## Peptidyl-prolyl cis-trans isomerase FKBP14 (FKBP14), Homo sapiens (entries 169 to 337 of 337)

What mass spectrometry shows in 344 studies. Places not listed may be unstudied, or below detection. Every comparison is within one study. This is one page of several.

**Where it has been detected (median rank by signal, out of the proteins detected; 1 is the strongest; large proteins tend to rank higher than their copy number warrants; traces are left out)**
• Caco-2 cells (Homo sapiens with Severe acute respiratory syndrome coronavirus 2): rank 4300 of 7400 (1 study)
• Calu-3 cells (Homo sapiens with Severe acute respiratory syndrome coronavirus 2): rank 4300 of 7400 (2 studies, 3900 to 4700)
• hESC-derived organoids: rank 4200 of 7200 (1 study)
• SK-N-BE(2) cells: rank 3800 of 6000 (1 study)
• K562 cells: rank 4100 of 6900 (9 studies, middle half 3200 to 4300)
• Caco-2 cells: rank 4300 of 7400 (1 study)
• DLD-1 cells: rank 4800 of 9300 (2 studies, 4000 to 5700)
• bronchial epithelial cells (Homo sapiens with Severe acute respiratory syndrome-related coronavirus): rank 3700 of 5400 (1 study)
• A549 cells (Homo sapiens with Simian adenovirus Y25 with Severe acute respiratory syndrome coronavirus 2): rank 4000 of 6400 (1 study)
• Flp-In T-REx 293 cells: rank 4600 of 8300 (1 study)
• EBC-1 cells: rank 4300 of 7100 (1 study)
• A431 cells: rank 4600 of 8000 (2 studies, 4200 to 5000)
• induced pluripotent stem cells: rank 4500 of 7900 (6 studies, 4100 to 6200)
• HaCaT cells: rank 4900 of 9000 (2 studies, 4400 to 5400)
• A549 cells: rank 4500 of 7500 (5 studies, 3300 to 5900)
• LP-1 cells: rank 4700 of 8100 (1 study)
• LPS141 cells: rank 4300 of 6600 (1 study)
• ovarian tumor: rank 5000 of 8900 (1 study)
• prostate cancer organoids: rank 4400 of 7100 (1 study)
• A-498 cells: rank 4600 of 7400 (1 study)
• pancreatic tumor: rank 4800 of 8200 (2 studies, 3900 to 5700)
• HT-1080 cells: rank 4900 of 8200 (1 study)
• HAP1 cells: rank 4900 of 8300 (2 studies, 3900 to 6000)
• gastric cancer cell lines: rank 4700 of 7500 (1 study)
• OECM-1 cells: rank 4500 of 6700 (1 study)
• TIG-3 cells: rank 4500 of 6700 (1 study)
• cardiac organoids: rank 4600 of 6600 (1 study)
• MCF10A cells: rank 4800 of 7400 (3 studies, 3600 to 5000)
• embryonic stem cells: rank 5300 of 9000 (3 studies, 4600 to 5500)
• HT-29 cells: rank 4900 of 7500 (1 study)
• BLM cells: rank 5000 of 7700 (1 study)
• QBI-293 cells: rank 4800 of 7000 (1 study)
• H441 cells: rank 5000 of 7600 (1 study)
• OPM-2 cells: rank 5200 of 8100 (1 study)
• SW620 cells: rank 4900 of 7300 (2 studies, 4600 to 5300)
• urothelial cells: rank 5000 of 7500 (1 study)
• 1BR3-hTERT cells: rank 5000 of 7400 (1 study)
• A549 cells (Homo sapiens with Influenza A virus): rank 5500 of 8800 (2 studies, 5100 to 5900)
• SU.86.86 cells: rank 5300 of 7900 (1 study)
• urothelial cells (Homo sapiens with BK polyomavirus): rank 5200 of 7500 (1 study)
• LS180 cells: rank 6300 of 11000 (1 study)
• MEL202 R625G-DEG cells: rank 5300 of 7900 (1 study)
• MDA-MB-468 cells: rank 5700 of 8800 (2 studies, 4400 to 7000)
• T-REx-293 cells: rank 5800 of 8900 (1 study)
• KYSE-270 cells: rank 5700 of 8300 (1 study)
• HCT116 cells: rank 6000 of 9100 (2 studies, 5100 to 6900)
• PSN1 cells: rank 6200 of 8900 (1 study)
• colorectal tumor: rank 6600 of 10000 (1 study)

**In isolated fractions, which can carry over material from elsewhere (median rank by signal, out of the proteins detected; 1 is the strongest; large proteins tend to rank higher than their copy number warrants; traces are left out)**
• HEK293T cells, SEC61b-positive ER membrane vesicles: rank 240 of 1700 (1 study)
• HEK293T cells, REEP5-positive ER membrane vesicles: rank 720 of 3700 (1 study)
• HEK293T cells, microsomes: rank 1300 of 5600 (1 study)
• engineered vascular tissue, soluble extract: rank 1800 of 8100 (1 study)

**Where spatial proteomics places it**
• endoplasmic reticulum: Flp-In 293 cells, MRC-5 cells, fibroblasts, U2OS cells, liver, HEK293 cells, SGBS adipocytes, A549 cells
• nucleosol (UniProt gives endoplasmic reticulum): HCC827 cells, MCF7 cells, NCI-H322 cells

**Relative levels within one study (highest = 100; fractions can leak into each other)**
• autonomic ganglia cancer cell lines 100, biliary tract cancer cell lines 59, soft tissue cancer cell lines 58, central nervous system cancer cell lines 58, down to haematopoietic and lymphoid cancer cell lines 11
• BT-549 cells 100, HCC70 cells 87, HCC1187 cells 62, HCC1937 cells 58, down to MCF7 cells 34
• MDA-MB-157 cells 100, BT-20 cells 75, HCC38 cells 74, CAL-51 cells 59, down to MCF7 cells 39
• BT-549 cells 100, HCC1937 cells 71, MDA-MB-468 cells 47, MDA-MB-231 cells 44, down to HCC1599 cells 27
• foreskin fibroblasts 100, embryoid bodies 44, induced pluripotent stem cells 41
• foreskin fibroblasts 100, embryonic stem cells 41, embryoid bodies 37
• foreskin fibroblasts 100, embryonic stem cells 39, embryoid bodies 37
• SK-MEL-3 cells 100, G-361 cells 82, RPMI-7951 cells 49, A375 cells 17, down to SK-MEL-1 cells 5
• TANOUE cells 100, PEER cells 65, ALL-PO cells 56, A3 cells 53, down to HAL-01 cells 10
• SNU-182 cells 100, PLC/PRF/5 cells 56, SNU-387 cells 43, HLF cells 41, down to HuH-1 cells 1
• NCI-H2030 cells 100, LPS141 cells 77, NCI-H1975 cells 45, A431 cells 31, down to MCF7 cells 8
• U2OS cells 100, HEK293 cells 60, HepG2 cells 46, GAMG cells 28, down to Jurkat cells 3
• SNU-182 cells 100, PLC/PRF/5 cells 56, SNU-387 cells 42, HLF cells 41, down to HuH-1 cells 1
• GIN31 cells membranes 100, GIN28 cells membranes 71, GIN8 cells membranes 48, astrocytes membranes 45
• IGROV1 cells 100, KURAMOCHI cells 84, A2780 cells 71, ES-2 cells 65, down to OVSAHO cells 10
• fractions of HEK293T cells: REEP5-positive ER membrane vesicles 100, microsomes 16, whole 7
• fractions of HEK293T cells: SEC61b-positive ER membrane vesicles 100, microsomes 22, whole 7

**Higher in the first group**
• adrenal gland tissue from children | adrenocortical tumour vs normal adrenal tissue | 1.9× (n=32)
• primary human brain microvascular endothelial cells | paraquat (100 µM, 24 h) vs untreated | quantified only in paraquat (n=3)
• surgically resected breast tissue from patients with triple-negative breast cancer | triple-negative breast tumor vs matched adjacent non-tumor tissue | 1.5× (n=9)
• human C3A hepatocellular carcinoma cells | 3D culture vs 2D culture | 1.8× (n=3)
• human Calu-3 lung adenocarcinoma cells | alpha variant SARS-CoV-2 (7 days) vs not infected | 1.3× (n=3)
• cultured human cells | covalent PIN1 inhibitor CL41 vs DMSO | 1.6× (n=2)
• cultured human cells | covalent PIN1 inhibitor CL71 vs DMSO | 1.5× (n=2)
• human EW-3 Ewing sarcoma cells with doxycycline-inducible EWSR1-ERG shRNA | doxycycline-induced EWSR1-ERG knockdown vs untreated | 1.9× (n=3)
• patient-derived GNS166 glioma stem cells cultured as adherent neural stem cell cultures | 5 µM FRB44 vs untreated | 1.7× (n=4)
• patient-derived GNS166 glioma stem cells cultured as adherent neural stem cell cultures | 5 µM FRB56 vs untreated | 2.1× (n=4)
• human HCT-116 colon cancer cells | CB039 (24 h) vs DMSO | 1.5× (n=4)
• mitoplasts from human HEK293 cells | ATPAF1, ATPAF2 and FMC1 triple knockout vs wild type | 1.9× (n=2)
• human HT-1080 fibrosarcoma cells | RSL3 vs vehicle (DMSO) | 1.4× (n=3)
• human HT29 colorectal cancer cells | PHD2 and GSTP1 double knockout vs control | 1.8× (n=3)
• proliferative early-passage human IMR90 lung fibroblasts | Inflachromene (5 days) vs untreated | 1.8× (n=3)
• H9 human embryonic stem cells differentiating into induced neurons by NGN2 induction | day 1 vs day 0 of neuronal differentiation | 2.1× (n=2)
• H9 human embryonic stem cells differentiating into induced neurons by NGN2 induction | day 2 vs day 0 of neuronal differentiation | 2.3× (n=2)
• human H9 embryonic stem cell-derived induced neurons at day 20 of differentiation | ATG12 knockout vs wild type | 1.5× (n=4)
• human H9 embryonic stem cell-derived induced neurons at day 20 of differentiation | penta ER-phagy receptor knockout vs wild type | 1.3× (n=4)
• human iPSC-derived cardiomyocytes | day 60 vs day 5 of maturation, cTnC D65A mutant | 4× (n=3)
• human iPSC-derived endothelial cells vs human induced pluripotent stem cells | iPSC-derived endothelial cells (day 21) vs undifferentiated iPSCs | 3.5× (n=3)
• human induced pluripotent stem cells differentiated into keratinocytes in culture | day 17 of differentiation vs day 0 | 2.4× (n=5)
• human Ff-I01 iPSCs differentiated into hepatocyte-like cells in 2D culture | day 4 of differentiation vs day 0 iPSCs | 2.9× (n=2)
• human Ff-I01 iPSCs differentiated into hepatocyte-like cells in 2D culture | day 7 of differentiation vs day 0 iPSCs | 2.4× (n=3)
• human Ff-I01 iPSCs differentiated into hepatocyte-like cells in 2D culture | day 9 of differentiation vs day 0 iPSCs | 1.8× (n=3)
• human Ff-I01 iPSCs differentiated into hepatocyte-like cells in 2D culture | day 11 of differentiation vs day 0 iPSCs | 2.5× (n=3); this study has 3 more such comparisons
• kidney organoids differentiated from human induced pluripotent stem cells | day 34 vs day 22 of differentiation | 2× (n=3)
• human LX2 hepatic stellate cells | A-83-01 vs no inhibitor, both with TGFb | 2.1× (n=3)
• conditioned medium of human LX-2 hepatic stellate cell line | TGF-β1 vs untreated | 1.7× (n=4)
• human MDA-MB-231 breast cancer cells | palbociclib (7 days) vs DMSO, in serum-containing medium | 1.7× (n=2)
• human MDA-MB-231 breast cancer cells | palbociclib (7 days) vs DMSO, serum-free medium for the last 24 h | 1.6× (n=3)
• primary human myotubes differentiated in culture from skeletal muscle myoblasts in serum-free medium | IGF1 supplementation vs none, day 5 of differentiation | 2.8× (n=4)
• primary human myotubes differentiated in culture from skeletal muscle myoblasts in serum-free medium | IGF1 supplementation vs none, day 7 of differentiation | 3.5× (n=4)
• primary human myotubes differentiated in culture from skeletal muscle myoblasts in serum-free medium | IGF1 supplementation vs none, day 8 of differentiation | 2.8× (n=4)
• primary human myotubes differentiated in culture from skeletal muscle myoblasts in serum-free medium | IGF1 supplementation vs none, day 9 of differentiation | 2.2× (n=4)
• primary human myotubes differentiated in culture from skeletal muscle myoblasts in serum-free medium | IGF1 supplementation vs none, day 10 of differentiation | 2.9× (n=4)
• conditioned medium of immortalized Duchenne muscular dystrophy human myotubes | SETDB1 knockdown vs control siRNA, both with TGFb1 | 3.2× (n=3)
• conditioned medium of immortalized Duchenne muscular dystrophy human myotubes | TGFb1 (20 ng/ml, 5 h) vs untreated, both with SETDB1 knockdown | 2.5× (n=3)
• human PANC-1 pancreatic cancer cells | RMC-7977 (168 h) vs DMSO | 1.6× (n=3)
• human pancreatic ductal adenocarcinoma cells | sotorasib plus JWJ-01-306 vs sotorasib alone (3 days) | 1.7× (n=3)
• human pancreatic ductal adenocarcinoma cells | sotorasib (5 days) vs DMSO | 1.6× (n=3)
• human pancreatic ductal adenocarcinoma cells | JWJ-01-306 (5 days) vs DMSO | 3.8× (n=3)
• human pancreatic ductal adenocarcinoma cells | sotorasib plus JWJ-01-306 vs sotorasib alone (5 days) | 2.5× (n=3)
• patient-derived glioblastoma cell lines grown as neurospheres | CHI3L1 overexpression vs empty vector | 1.6× (n=5)
• human PC3 prostate cancer cells vs human RWPE-1 benign prostate epithelial cells | PC3 prostate cancer cells vs benign RWPE-1 cells, both in MEM | 2.9× (n=3)
• human RD embryonal rhabdomyosarcoma cells | STAU1 knockdown vs control | 2.2× (n=3)
• human RPE1 cells arrested in G1 with palbociclib | palbociclib 6 days vs 2 days | 1.5× (n=3)
• human RPE1 cells arrested in G1 with palbociclib | palbociclib alone (enlarged) vs palbociclib plus Torin1 for 6 days | 1.5× (n=3)
• in vitro differentiated human SGBS adipocytes | 10 µM TBBPS vs DMSO (8 days) | 1.8× (n=4)
• human SH-SY5Y neuroblastoma cells | retinoic acid then retinoic acid plus TPA in 10% FBS for 6 days vs undifferentiated | 3.4× (n=3)
• human SH-SY5Y neuroblastoma cells | differentiation for 10 days vs undifferentiated, wild type | 2.3× (n=3)
• human SKBR3 cells | 10-fold excess cysteine vs complete medium (24 h) | 2.4× (n=3)
• full-thickness skin biopsies from leg wounds of healthy older adults | 7 days after wounding vs 1 day after wounding | 1.7× (n=14)
• human SW1222 colorectal cancer cells | acidic pH 6.4 vs pH 7.4, both in hypoxia | 1.9× (n=3)
• PMA-differentiated human THP-1 macrophages | MVA infection (12 h) vs mock-infected (12 h) | 1.4× (n=2)
• PMA-differentiated human THP-1 macrophages | MVA infection with cytosine arabinoside (12 h) vs mock-infected (12 h) | 1.4× (n=2)
• human U-2 OS osteosarcoma cells | CPSF6 knockdown vs non-silencing control, both at 37 °C | 1.8× (n=4)
• human UM-Chor1 chordoma cells expressing Cas9 | TBXT-inhibiting DARPin D4 vs control DARPin E3_5, both with non-targeting sgRNA | 1.7× (n=3)
• human UM-Chor1 chordoma cells expressing Cas9 | TBXT-inhibiting DARPin D4 vs control DARPin E3_5, both with IGFBP3 knockout | 2.1× (n=3)

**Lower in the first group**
• human 22Rv1 prostate cancer cells vs human RWPE-1 benign prostate epithelial cells | 22Rv1 prostate cancer cells vs benign RWPE-1 cells, both in MEM | quantified only in RWPE-1 MEM (n=3)
• human A549 lung adenocarcinoma cells | bleomycin (60 ug/mL, 72 h) vs DMSO control | 1.6× (n=5)
• human acute myeloid leukaemia cells | TGS1 knockdown vs control shRNA | 1.5× (n=3)
• concentrated conditioned medium of human bone marrow-derived multipotent stromal cells cultured in serum-free medium | CHIR99021 vs untreated | 1.5× (n=4)
• human Calu-3 cells | SARS-CoV-2 infection (24 h) vs mock | 1.4× (n=3)
• cultured human cells (FamC set) | Torin vs DMSO | 1.7× (n=4)
• human neural stem cells differentiated in culture for 14 days vs human neural stem cells in culture | 14 days of differentiation (PBS) vs undifferentiated | 4.2× (n=3)
• human HCC827 lung adenocarcinoma cells | gefitinib-resistant HCC827/GR vs parental HCC827 | 1.7× (n=3)
• human HCCLM3 hepatocellular carcinoma cells | TGFB1 (10 ng/mL, 48 h) vs untreated | 1.9× (n=3)
• human HEK293 Flp-In T-REx cells | ATP5MG-tFT vs ILE-Deg-tFT expression | quantified only in ILE-Deg-tFT (n=4)
• human HEK293T cells | chronic heat stress 39 °C for 1 day vs 37 °C, wild type | 1.6× (n=3)
• human HEK293T cells | NDUFS2 knockout vs wild type | 1.6× (n=3)
• H9 human embryonic stem cells differentiating into induced neurons by NGN2 induction | day 10 vs day 0 of neuronal differentiation | 1.3× (n=2)
• H9 human embryonic stem cells differentiating into induced neurons by NGN2 induction | day 12 vs day 0 of neuronal differentiation | 1.4× (n=2)
• human iPSC-derived cells carrying doxycycline-inducible NGN2, cultured feeder-free | day 7 of neuronal induction vs undifferentiated iPSCs | 3.4× (n=3)
• human iPSC-derived cells carrying doxycycline-inducible NGN2, cultured feeder-free | day 14 of neuronal induction vs undifferentiated iPSCs | 3.2× (n=3)
• human induced pluripotent stem cells 201B7 vs human dermal fibroblasts HDF1388 in culture | iPSC 201B7 vs parental dermal fibroblasts | 5.8× (n=3)
• immortalized human KM155C25 skeletal muscle satellite cells | differentiation day 1 (24 h) vs proliferating myoblasts (day -1) | 1.3× (n=3)
• primary human myotubes differentiated in culture from skeletal muscle myoblasts in serum-free medium | day 10 vs day 1 of differentiation, without IGF1 | 2.3× (n=4)
• human OE33 oesophageal adenocarcinoma cells | radioresistant OE33R vs parental radiosensitive OE33P | 2× (n=4)
• human ReNcell neural stem cells differentiated into neurons | day 3 vs day 0 of neuronal induction, 2D culture | 2× (n=2)
• human ReNcell neural stem cells differentiated into neurons | day 8 vs day 0 of neuronal induction, 2D culture | 2.3× (n=2)
• human ReNcell neural stem cells differentiated into neurons | day 18 vs day 0 of neuronal induction, 2D culture | 1.8× (n=2)
• human ReNcell neural stem cells differentiated into neurons | day 3 vs day 0 of neuronal induction, 3D culture | 1.5× (n=2); this study has 2 more such comparisons
• human SW620 colorectal adenocarcinoma cells vs human SW480 colorectal adenocarcinoma cells | SW620 vs SW480 cells | 2× (n=3)

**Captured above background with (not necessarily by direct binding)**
• streptavidin pull-downs of biotinylated proteins from human HEK293T cells transiently expressing APEX2 fusion proteins | GPER1-APEX2 proximity labelling vs APEX2-NES control | quantified only in GPER1-APEX2 (n=3)
• streptavidin pull-downs of biotinylated proteins from human HEK293T cells transiently expressing APEX2 fusion proteins | GPER1-APEX2 with estradiol vs APEX2-NES control | quantified only in GPER1-APEX2 + E2 (n=3)
• anti-myc pull-downs from human HEK293T cells | EMC1-myc (Bpa variants) pull-down vs empty vector control | quantified only in EMC1-myc Bpa (n=4)

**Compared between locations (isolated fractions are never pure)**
• Homo sapiens culture medium | CAF secretome vs colorectal cancer cell secretome | 1.7× higher (n=9)
• Homo sapiens | fibroblasts vs iPSCs | 2.4× higher (n=3)
• Homo sapiens | foreskin fibroblasts vs H9 embryonic stem cells | 2.5× higher (n=3)
• Homo sapiens | foreskin fibroblasts vs HS980 embryonic stem cells | 2.6× higher (n=3)
• Homo sapiens | immortalized HCMEC/D3 cells vs primary HBMVEC | 2.5× lower (n=3)
• human HEK293T cells expressing cleavable epitope-tagged REEP5 | microsomes vs cell lysate | 2.2× higher (n=3)
• human HEK293T cells expressing cleavable epitope-tagged SEC61b | microsomes vs cell lysate | 2.5× higher (n=3)
• Homo sapiens | hepatic stellate cells vs hepatocytes | quantified only in Stellate cells (n=3)
• Homo sapiens | KURAMOCHI vs OVSAHO cells | 8.4× higher (n=6)
• Homo sapiens | subacromial bursa vs supraspinatus tendon | 1.6× lower (n=7)
• Homo sapiens | fibroblast-like synoviocytes vs mesenchymal stromal cells | 2.6× lower (n=5)